Mouse RAW 264.7 macrophage proteins captured by double-stranded versus single-stranded interferon-stimulatory DNA

Lysates of RAW 264.7 mouse macrophages were incubated with immobilised interferon-stimulatory DNA (ISD), a double-stranded DNA that triggers type-I interferon when it enters the cytosol, and bound proteins were compared with those retained by the single-stranded form of the same sequence. The comparison highlights proteins that prefer a DNA duplex.

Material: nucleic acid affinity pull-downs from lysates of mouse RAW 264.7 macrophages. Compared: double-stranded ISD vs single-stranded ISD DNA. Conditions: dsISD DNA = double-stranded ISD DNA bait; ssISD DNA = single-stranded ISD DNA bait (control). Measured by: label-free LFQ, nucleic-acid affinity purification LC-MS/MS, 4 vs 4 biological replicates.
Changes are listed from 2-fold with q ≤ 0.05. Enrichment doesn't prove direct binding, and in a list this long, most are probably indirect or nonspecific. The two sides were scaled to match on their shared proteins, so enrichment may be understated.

Of 455 proteins tested, 142 were enriched.

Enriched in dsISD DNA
- RNA-binding protein EWS (Ewsr1) [2000-fold, 4/4 agree, q=2e-07]
- DNA topoisomerase 1 (Top1) [1800-fold, 4/4 agree, q=7e-10]
- Mitochondrial genome maintenance exonuclease 1 (Mgme1) [1700-fold, 4/4 agree, q=4e-07]
- Homeobox protein cut-like 1 (Cux1) [1100-fold, 4/4 agree, q=6e-09]
- Nuclear factor of activated T-cells 5 (Nfat5) [700-fold, 4/4 agree, q=4e-08]
- Pyruvate kinase PKM (Pkm) [680-fold, 4/4 agree, q=6e-08]
- DNA polymerase kappa (Polk) [390-fold, 4/4 agree, q=4e-08]
- Interferon-inducible protein AIM2 (Aim2) [320-fold, 4/4 agree, q=3e-07]
- CDKN2A-interacting protein (Cdkn2aip) [230-fold, 4/4 agree, q=2e-06]
- TAF15 RNA polymerase II, TATA box binding protein (TBP)-associated factor (Taf15) [220-fold, 4/4 agree, q=1e-08]
- RNA-binding protein FUS (Fus) [190-fold, 4/4 agree, q=2e-07]
- Splicing factor, proline- and glutamine-rich (Sfpq) [170-fold, 4/4 agree, q=8e-07]
- KH domain-containing, RNA-binding, signal transduction-associated protein 1 (Khdrbs1) [130-fold, 4/4 agree, q=2e-05]
- tRNA (adenine(58)-N(1))-methyltransferase non-catalytic subunit TRM6 (Trmt6) [90-fold, 4/4 agree, q=9e-05]
- Caprin-1 (Caprin1) [86-fold, 4/4 agree, q=2e-06]
- 5'-3' exoribonuclease 1 (Xrn1) [55-fold, 4/4 agree, q=6e-06]
- Recombining binding protein suppressor of hairless (Rbpj) [54-fold, 4/4 agree, q=3e-07]
- CDKN2AIP N-terminal-like protein (Cdkn2aipnl) [53-fold, 4/4 agree, q=0.0003]
- ATP-dependent RNA helicase DDX1 (Ddx1) [49-fold, 4/4 agree, q=2e-05]
- Transcription factor EB (Tfeb) [47-fold, 4/4 agree, q=6e-08]
- MLX-interacting protein (Mlxip) [37-fold, 4/4 agree, q=1e-05]
- Microphthalmia-associated transcription factor (Mitf) [35-fold, 4/4 agree, q=4e-08]
- Leucine-rich repeat-containing protein 59 (Lrrc59) [34-fold, 4/4 agree, q=4e-08]
- Ubiquitin-associated protein 2-like (Ubap2l) [34-fold, 4/4 agree, q=3e-05]
- tRNA (adenine(58)-N(1))-methyltransferase catalytic subunit TRMT61A (Trmt61a) [34-fold, 4/4 agree, q=8e-05]
- Nucleophosmin (Npm1) [34-fold, 4/4 agree, q=6e-05]
- Max-like protein X (Mlx) [28-fold, 4/4 agree, q=1e-06]
- RNA-splicing ligase RtcB homolog (Rtcb) [26-fold, 4/4 agree, q=7e-07]
- DNA-directed RNA polymerase II subunit RPB1 (Polr2a) [24-fold, 4/4 agree, q=4e-05]
- Heterogeneous nuclear ribonucleoprotein K (Hnrnpk) [22-fold, 4/4 agree, q=5e-05]
- Thymocyte nuclear protein 1 (Thyn1) [22-fold, 4/4 agree, q=7e-07]
- 5'-3' exoribonuclease 2 (Xrn2) [22-fold, 4/4 agree, q=3e-08]
- Zinc finger and SCAN domain-containing protein 26 (Zscan26) [19-fold, 4/4 agree, q=1e-05]
- Putative RNA-binding protein Luc7-like 2 (Luc7l2) [19-fold, 4/4 agree, q=8e-05]
- Non-POU domain-containing octamer-binding protein (Nono) [19-fold, 4/4 agree, q=3e-08]
- Bifunctional 3'-5' exonuclease/ATP-dependent helicase WRN (Wrn) [16-fold, 4/4 agree, q=2e-06]
- DnaJ homolog subfamily C member 9 (Dnajc9) [13-fold, 4/4 agree, q=0.0001]
- Pleckstrin homology domain-containing family O member 1 (Plekho1) [13-fold, 4/4 agree, q=0.0002]
- Cyclic AMP-dependent transcription factor ATF-2 (Atf2) [13-fold, 4/4 agree, q=0.0003]
- High mobility group protein HMGI-C (Hmga2) [13-fold, 4/4 agree, q=5e-05]
- Replication factor C subunit 3 (Rfc3) [12-fold, 4/4 agree, q=1e-05]
- Cyclic AMP-dependent transcription factor ATF-1 (Atf1) [12-fold, 4/4 agree, q=3e-07]
- Heterogeneous nuclear ribonucleoprotein Q (Syncrip) [11-fold, 4/4 agree, q=0.0008]
- Poly [ADP-ribose] polymerase 2 (Parp2) [11-fold, 4/4 agree, q=5e-06]
- DNA repair protein complementing XP-A cells homolog (Xpa) [11-fold, 4/4 agree, q=4e-05]
- Replication factor C subunit 2 (Rfc2) [11-fold, 4/4 agree, q=0.001]
- Protein c-Fos (Fos) [11-fold, 4/4 agree, q=6e-07]
- Replication factor C subunit 4 (Rfc4) [10-fold, 4/4 agree, q=0.001]
- Cyclic AMP-dependent transcription factor ATF-7 (Atf7) [10-fold, 4/4 agree, q=8e-07]
- Paired box protein Pax-6 (Pax6) [10-fold, 4/4 agree, q=3e-06]
- Zinc finger transcription factor Trps1 (Trps1) [9.6-fold, 4/4 agree, q=5e-06]
- Replication factor C subunit 5 (Rfc5) [9.2-fold, 4/4 agree, q=2e-05]
- Microtubule-associated protein 4 (Map4) [9.2-fold, 4/4 agree, q=7e-05]
- Transcription factor E3 (Tfe3) [8.6-fold, 4/4 agree, q=2e-06]
- Cyclic AMP-responsive element-binding protein 1 (Creb1) [8-fold, 4/4 agree, q=0.0007]
- Serine/arginine repetitive matrix protein 1 (Srrm1) [7.9-fold, 4/4 agree, q=0.0006]
- U2 snRNP-associated SURP motif-containing protein (U2surp) [7.8-fold, 4/4 agree, q=0.0001]
- F-actin-capping protein subunit beta (Capzb) [7.4-fold, 4/4 agree, q=0.002]
- Zinc finger and SCAN domain-containing protein 21 (Zscan21) [7.3-fold, 4/4 agree, q=0.0006]
- 28S rRNA (cytosine-C(5))-methyltransferase (Nop2) [7.2-fold, 4/4 agree, q=1e-05]
- Histone H1.1 (H1-1) [7.1-fold, 4/4 agree, q=8e-05]
- F-actin-capping protein subunit alpha-1 (Capza1) [6.5-fold, 4/4 agree, q=4e-06]
- Ribosomal RNA processing protein 1 homolog B (Rrp1b) [6.4-fold, 4/4 agree, q=0.0002]
- Histone H1.5 (H1-5) [6.2-fold, 4/4 agree, q=1e-05]
- Replication factor C subunit 1 (Rfc1) [6-fold, 4/4 agree, q=2e-05]
- SOSS complex subunit C (Inip) [5.8-fold, 3/3 agree, q=0.02]
- Transcription factor Jun (Jun) [5.5-fold, 4/4 agree, q=0.0003]
- Fos-related antigen 2 (Fosl2) [5.1-fold, 4/4 agree, q=5e-05]
- Treacle protein (Tcof1) [5.1-fold, 4/4 agree, q=0.002]
- RNA-binding protein 14 (Rbm14) [5-fold, 4/4 agree, q=1e-05]
- Mitochondrial ribosome-associated GTPase 1 (Mtg1) [4.7-fold, 4/4 agree, q=0.0003]
- SERPINE1 mRNA-binding protein 1 (Serbp1) [4.6-fold, 4/4 agree, q=0.0002]
- RNA-binding protein 27 (Rbm27) [4.6-fold, 4/4 agree, q=0.0001]
- Dynein light chain 1, cytoplasmic (Dynll1) [4.4-fold, 4/4 agree, q=0.04]
- Aspartyl/asparaginyl beta-hydroxylase (Asph) [4.3-fold, 4/4 agree, q=0.001]
- Transcription factor PU.1 (Spi1) [4.2-fold, 4/4 agree, q=0.009]
- Histone H1.2 (H1-2) [4.2-fold, 4/4 agree, q=0.04]
- Transcription factor JunB (Junb) [4.2-fold, 4/4 agree, q=0.0001]
- E3 ubiquitin-protein ligase UHRF1 (Uhrf1) [4.2-fold, 4/4 agree, q=0.0003]
- U6 snRNA-associated Sm-like protein LSm4 (Lsm4) [4-fold, 4/4 agree, q=0.002]
- U1 small nuclear ribonucleoprotein C (Snrpc) [3.9-fold, 4/4 agree, q=0.0003]
- Ribonucleoprotein PTB-binding 1 (Raver1) [3.8-fold, 4/4 agree, q=0.002]
- Jun dimerization protein 2 (Jdp2) [3.8-fold, 4/4 agree, q=0.0002]
- Transcription factor JunD (Jund) [3.5-fold, 4/4 agree, q=7e-05]
- Myb-binding protein 1A (Mybbp1a) [3.4-fold, 4/4 agree, q=1e-05]
- Sphingosine-1-phosphate lyase 1 (Sgpl1) [3.4-fold, 4/4 agree, q=0.0006]
- Nucleolar and coiled-body phosphoprotein 1 (Nolc1) [3.3-fold, 4/4 agree, q=0.001]
- DNA-directed RNA polymerase III subunit RPC7-like (Polr3gl) [3.3-fold, 4/4 agree, q=0.002]
- X-ray repair cross-complementing protein 6 (Xrcc6) [3.2-fold, 4/4 agree, q=5e-06]
- FMR1-interacting protein NUFIP2 (Nufip2) [3.2-fold, 4/4 agree, q=0.0004]
- G/T mismatch-specific thymine DNA glycosylase (Tdg) [3.1-fold, 4/4 agree, q=0.001]
- Barrier-to-autointegration factor (Banf1) [3.1-fold, 4/4 agree, q=0.0003]
- Small nuclear ribonucleoprotein F (Snrpf) [3-fold, 4/4 agree, q=0.002]
- Histone H1.4 (H1-4) [3-fold, 4/4 agree, q=0.01]
- Leydig cell tumor 10 kDa protein homolog (D8Ertd738e) [3-fold, 4/4 agree, q=0.0005]
- Histone H1.3 (H1-3) [2.9-fold, 4/4 agree, q=0.002]
- Large ribosomal subunit protein eL22 (Rpl22) [2.8-fold, 4/4 agree, q=0.001]
- DNA-directed RNA polymerases I, II, and III subunit RPABC5 (Polr2l) [2.8-fold, 4/4 agree, q=0.005]
- Deoxynucleotidyltransferase terminal-interacting protein 2 (Dnttip2) [2.7-fold, 4/4 agree, q=0.0007]
- Ribosomal L1 domain-containing protein 1 (Rsl1d1) [2.7-fold, 4/4 agree, q=0.001]
- THO complex subunit 4 (Alyref/Alyref2) [2.7-fold, 4/4 agree, q=0.004]
- Large ribosomal subunit protein uL11 (Rpl12) [2.7-fold, 4/4 agree, q=0.001]
- Paraspeckle component 1 (Pspc1) [2.6-fold, 4/4 agree, q=0.01]
- Integrator complex subunit 3 (Ints3) [2.6-fold, 4/4 agree, q=0.04]
- Transcription elongation factor, mitochondrial (Tefm) [2.6-fold, 4/4 agree, q=0.007]
- N-glycosylase/DNA lyase (Ogg1) [2.6-fold, 4/4 agree, q=0.002]
- Very-long-chain 3-oxoacyl-CoA reductase (Hsd17b12) [2.6-fold, 4/4 agree, q=0.0002]
- DNA polymerase beta (Polb) [2.5-fold, 4/4 agree, q=0.0004]
- Small ribosomal subunit protein uS11 (Rps14) [2.5-fold, 4/4 agree, q=0.0009]
- ATP-dependent DNA helicase Q1 (Recql) [2.5-fold, 4/4 agree, q=0.003]
- Zinc finger protein 638 (Znf638) [2.5-fold, 4/4 agree, q=0.007]
- Hematopoietically-expressed homeobox protein Hhex (Hhex) [2.4-fold, 4/4 agree, q=0.03]
- Small nuclear ribonucleoprotein-associated protein B (Snrpb/Snrpn) [2.4-fold, 4/4 agree, q=0.01]
- U3 small nucleolar RNA-associated protein 14 homolog A (Utp14a) [2.4-fold, 4/4 agree, q=0.02]
- Large ribosomal subunit protein eL43 (Rpl37a) [2.4-fold, 4/4 agree, q=0.007]
- X-ray repair cross-complementing protein 5 (Xrcc5) [2.4-fold, 4/4 agree, q=0.0003]
- Small ribosomal subunit protein eS27 (Rps27) [2.3-fold, 4/4 agree, q=0.006]
- Histone H2A type 1-F (Hist1h2af/H2ac15/H2aj/…) [2.3-fold, 4/4 agree, q=0.0003]
- DNA-directed RNA polymerases I, II, and III subunit RPABC1 (Polr2e) [2.1-fold, 4/4 agree, q=0.0001]
- Proliferation marker protein Ki-67 (Mki67) [2.1-fold, 4/4 agree, q=0.005]
- Protein regulator of cytokinesis 1 (Prc1) [2.1-fold, 4/4 agree, q=0.006]
- F-actin-capping protein subunit alpha-2 (Capza2) [2.1-fold, 4/4 agree, q=0.04]
- Cleavage and polyadenylation specificity factor subunit 6 (Cpsf6) [2-fold, 4/4 agree, q=0.03]

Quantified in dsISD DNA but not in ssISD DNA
- Translation machinery-associated protein 7 (Tma7) [4/4 replicates]
- Histone H3.2 (H3c2) [4/4 replicates]
- Zinc finger protein 24 (Znf24) [4/4 replicates]
- Homeobox protein PKNOX1 (Pknox1) [4/4 replicates]
- Small EDRK-rich factor 2 (Serf2/Serf1) [4/4 replicates]
- DNA-directed RNA polymerase II subunit RPB2 (Polr2b) [4/4 replicates]
- Protein mono-ADP-ribosyltransferase PARP3 (Parp3) [4/4 replicates]
- RNA transcription, translation and transport factor protein (RTRAF) [4/4 replicates]
- Probable ATP-dependent RNA helicase DDX6 (Ddx6) [4/4 replicates]
- Pre-B-cell leukemia transcription factor 3 (Pbx3) [4/4 replicates]
- Peptidyl-prolyl cis-trans isomerase NIMA-interacting 4 (Pin4) [4/4 replicates]
- DNA topoisomerase 2-alpha (Top2a) [4/4 replicates]
- Upstream stimulatory factor 1 (Usf1) [4/4 replicates]
- Ribosome-binding protein 1 (Rrbp1) [4/4 replicates]
- Developmentally-regulated GTP-binding protein 1 (Drg1) [4/4 replicates]
- Small ribosomal subunit protein uS15 (Rps13) [4/4 replicates]
- Dr1-associated corepressor (Drap1) [4/4 replicates]
- Nuclear receptor subfamily 2 group C member 2 (Nr2c2) [4/4 replicates]
- Protein FAM32A (Fam32a) [4/4 replicates]

The cytosolic DNA sensor AIM2 is enriched, along with DNA-processing enzymes such as topoisomerases 1 and 2-alpha, DNA polymerase kappa and PARP3. A group of sequence-specific transcription factors (TFEB, MITF, USF1, MLX and MLXIP) that recognise E-box motifs also binds, which probably reflects the bait sequence rather than a role in DNA sensing.